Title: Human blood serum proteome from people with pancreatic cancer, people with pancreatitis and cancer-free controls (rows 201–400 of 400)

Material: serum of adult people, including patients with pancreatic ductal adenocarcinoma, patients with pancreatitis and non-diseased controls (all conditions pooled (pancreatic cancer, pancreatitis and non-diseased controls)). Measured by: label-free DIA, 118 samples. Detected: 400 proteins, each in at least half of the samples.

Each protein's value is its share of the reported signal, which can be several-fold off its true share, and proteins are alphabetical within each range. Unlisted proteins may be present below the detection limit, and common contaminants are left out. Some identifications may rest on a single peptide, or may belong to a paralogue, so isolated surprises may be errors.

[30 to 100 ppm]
gene_name,protein_name
B2M,Beta-2-microglobulin
CFD,Complement factor D
CST3,Cystatin-C
F9,Coagulation factor IX
IGLC6,Immunoglobulin lambda constant 6
IGLV5-39,Immunoglobulin lambda variable 5-39
PTGDS,Prostaglandin-H2 D-isomerase
SERPINA10,Protein Z-dependent protease inhibitor
SHBG,Sex hormone-binding globulin
TFRC,Transferrin receptor protein 1

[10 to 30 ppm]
gene_name,protein
ACTB,"Actin, cytoplasmic 1"
APMAP,Adipocyte plasma membrane-associated protein
APOC4,Apolipoprotein C-IV
C1RL,Complement C1r subcomponent-like protein
CA1,Carbonic anhydrase 1
CD44,CD44 antigen
CD99,CD99 antigen
CDH5,Cadherin-5
CFHR4,Complement factor H-related protein 4
CFHR5,Complement factor H-related protein 5
CNDP1,Beta-Ala-His dipeptidase
CRP,C-reactive protein
CRTAC1,Cartilage acidic protein 1
DEFA1/DEFA3,Neutrophil defensin 1
EFEMP1,EGF-containing fibulin-like extracellular matrix protein 1
F11,Coagulation factor XI
F5,Coagulation factor V
FCGBP,IgGFc-binding protein
FCN2,Ficolin-2
GP1BA,Platelet glycoprotein Ib alpha chain
HBD,Hemoglobin subunit delta
HGFAC,Hepatocyte growth factor activator serine protease
IGHV1-18,Immunoglobulin heavy variable 1-18
IGHV1-24,Immunoglobulin heavy variable 1-24
IGHV1-45,Immunoglobulin heavy variable 1-45
IGHV1-46,Immunoglobulin heavy variable 1-46
IGHV1-8,Immunoglobulin heavy variable 1-8
IGHV3-13,Immunoglobulin heavy variable 3-13
IGHV3-20,Immunoglobulin heavy variable 3-20
IGHV3-21,Immunoglobulin heavy variable 3-21
IGHV4-28,Immunoglobulin heavy variable 4-28
IGKJ1,Immunoglobulin kappa joining 1
IGKV1D-16,Immunoglobulin kappa variable 1D-16
IGKV1D-8,Immunoglobulin kappa variable 1D-8
IGKV2D-29,Immunoglobulin kappa variable 2D-29
IGKV6-21,Immunoglobulin kappa variable 6-21
IGKV6D-21,Immunoglobulin kappa variable 6D-21
IGLC7,Immunoglobulin lambda constant 7
IGLV1-36,Immunoglobulin lambda variable 1-36
IGLV10-54,Immunoglobulin lambda variable 10-54
IGLV3-1,Immunoglobulin lambda variable 3-1
IGLV3-27,Immunoglobulin lambda variable 3-27
IGLV5-45,Immunoglobulin lambda variable 5-45
IGLV6-57,Immunoglobulin lambda variable 6-57
IGLV7-46,Immunoglobulin lambda variable 7-46
LCP1,Plastin-2
LGALS3BP,Galectin-3-binding protein
LTF,Lactotransferrin
LYZ,Lysozyme C
MASP1,Mannan-binding lectin serine protease 1
MASP2,Mannan-binding lectin serine protease 2
MBL2,Mannose-binding protein C
MST1,Hepatocyte growth factor-like protein
PIGR,Polymeric immunoglobulin receptor
PLTP,Phospholipid transfer protein
PON3,Serum paraoxonase/lactonase 3
PROC,Vitamin K-dependent protein C
PROZ,Vitamin K-dependent protein Z
PZP,Pregnancy zone protein
QSOX1,Sulfhydryl oxidase 1
SAA1,Serum amyloid A-1 protein
SELL,L-selectin
SERPINA5,Plasma serine protease inhibitor
SPP2,Secreted phosphoprotein 24
TGFBI,Transforming growth factor-beta-induced protein ig-h3

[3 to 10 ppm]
gene,protein_name
ADIPOQ,Adiponectin
ALDOB,Fructose-bisphosphate aldolase B
ANG,Angiogenin
ANPEP,Aminopeptidase N
AOC3,Amine oxidase [copper-containing] 3
CAMP,Cathelicidin antimicrobial peptide
CETP,Cholesteryl ester transfer protein
CFL1,Cofilin-1
CHL1,Neural cell adhesion molecule L1-like protein
COMP,Cartilage oligomeric matrix protein
CRISP3,Cysteine-rich secretory protein 3
CSF1R,Macrophage colony-stimulating factor 1 receptor
CTSD,Cathepsin D
DBH,Dopamine beta-hydroxylase
F13A1,Coagulation factor XIII A chain
F7,Coagulation factor VII
FCGR3A,Low affinity immunoglobulin gamma Fc region receptor III-A
FGB,Fibrinogen beta chain
FGG,Fibrinogen gamma chain
GGH,Gamma-glutamyl hydrolase
GP5,Platelet glycoprotein V
HSPA5,Endoplasmic reticulum chaperone BiP
ICAM1,Intercellular adhesion molecule 1
ICAM2,Intercellular adhesion molecule 2
IGF1,Insulin-like growth factor 1
IGFBP2,Insulin-like growth factor-binding protein 2
IGFBP4,Insulin-like growth factor-binding protein 4
IGFBP6,Insulin-like growth factor-binding protein 6
IGHV1-3,Immunoglobulin heavy variable 1-3
IGHV1-69-2,Immunoglobulin heavy variable 1-69-2
IGHV1-69D,Immunoglobulin heavy variable 1-69D
IGHV2-70,Immunoglobulin heavy variable 2-70
IGHV3-30/IGHV3-30-5,Immunoglobulin heavy variable 3-30
IGHV3-53,Immunoglobulin heavy variable 3-53
IGHV4-34,Immunoglobulin heavy variable 4-34
IGHV4-38-2,Immunoglobulin heavy variable 4-38-2
IGHV4-39,Immunoglobulin heavy variable 4-39
IGLV3-16,Immunoglobulin lambda variable 3-16
IGLV4-60,Immunoglobulin lambda variable 4-60
IGLV5-52,Immunoglobulin lambda variable 5-52
IL1RAP,Interleukin-1 receptor accessory protein
LAMP2,Lysosome-associated membrane glycoprotein 2
LYVE1,Lymphatic vessel endothelial hyaluronic acid receptor 1
MAN1A1,"Mannosyl-oligosaccharide 1,2-alpha-mannosidase IA"
MMRN1,Multimerin-1
NDST1,Bifunctional heparan sulfate N-deacetylase/N-sulfotransferase 1
NRP1,Neuropilin-1
PCOLCE,Procollagen C-endopeptidase enhancer 1
PCYOX1,Prenylcysteine oxidase 1
PEPD,Xaa-Pro dipeptidase
PFN1,Profilin-1
PI16,Peptidase inhibitor 16
POSTN,Periostin
PRDX2,Peroxiredoxin-2
PSAP,Prosaposin
PTPRG,Receptor-type tyrosine-protein phosphatase gamma
RARRES2,Retinoic acid receptor responder protein 2
S100A9,Protein S100-A9
SOD3,Extracellular superoxide dismutase [Cu-Zn]
SPARC,SPARC
SRGN,Serglycin
TMSB4X,Thymosin beta-4
TNXB,Tenascin-X
VASN,Vasorin
VCAM1,Vascular cell adhesion protein 1
VNN1,Pantetheinase

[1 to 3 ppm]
gene_name,protein_name
CAT,Catalase
CD163,Scavenger receptor cysteine-rich type 1 protein M130
CDH1,Cadherin-1
COL18A1,Collagen alpha-1(XVIII) chain
COL6A3,Collagen alpha-3(VI) chain
ENPP2,Autotaxin
FCGR3B,Low affinity immunoglobulin gamma Fc region receptor III-B
GAPDH,Glyceraldehyde-3-phosphate dehydrogenase
HSP90B1,Endoplasmin
HSPG2,Basement membrane-specific heparan sulfate proteoglycan core protein
ICOSLG,ICOS ligand
IGHV3-48,Immunoglobulin heavy variable 3-48
IGHV4-30-2,Immunoglobulin heavy variable 4-30-2
IGKV5-2,Immunoglobulin kappa variable 5-2
IGLV5-37,Immunoglobulin lambda variable 5-37
LDHA,L-lactate dehydrogenase A chain
LTBP1,Latent-transforming growth factor beta-binding protein 1
MAN2A1,Alpha-mannosidase 2
MGP,Matrix Gla protein
MMP9,Matrix metalloproteinase-9
MPO,Myeloperoxidase
PPIA,Peptidyl-prolyl cis-trans isomerase A
PROCR,Endothelial protein C receptor
RNASE1,Ribonuclease pancreatic
RNASE4,Ribonuclease 4
TAGLN2,Transgelin-2
TIMP1,Metalloproteinase inhibitor 1
TREML1,Trem-like transcript 1 protein
TUBB/TUBB4B/TUBB2A/…,Tubulin beta chain

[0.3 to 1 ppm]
symbol,description
ANGPTL3,Angiopoietin-related protein 3
BLTP2,Bridge-like lipid transfer protein family member 2
CA2,Carbonic anhydrase 2
CDH13,Cadherin-13
FAH,Fumarylacetoacetase
FLNA,Filamin-A
IGHV4-30-4,Immunoglobulin heavy variable 4-30-4
IGKV2D-30,Immunoglobulin kappa variable 2D-30
ISLR,Immunoglobulin superfamily containing leucine-rich repeat protein
KRTDAP,Keratinocyte differentiation-associated protein
LCN2,Neutrophil gelatinase-associated lipocalin
MENT,Protein MENT
MMP2,72 kDa type IV collagenase
PCSK9,Proprotein convertase subtilisin/kexin type 9
PKM,Pyruvate kinase PKM
PLA2G7,Platelet-activating factor acetylhydrolase
PRAP1,Proline-rich acidic protein 1
PRSS3,Trypsin-3
S100A8,Protein S100-A8
SCGB3A1,Secretoglobin family 3A member 1
SFTPB,Pulmonary surfactant-associated protein B
SPARCL1,SPARC-like protein 1
TLN1,Talin-1
TUBA1B,Tubulin alpha-1B chain

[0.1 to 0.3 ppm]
gene,name
ENO1,Alpha-enolase
LILRA3,Leukocyte immunoglobulin-like receptor subfamily A member 3
MARCO,Macrophage receptor MARCO
S100A4,Protein S100-A4
TGOLN2,Trans-Golgi network integral membrane protein 2
YWHAQ/YWHAB/SFN/…,14-3-3 protein theta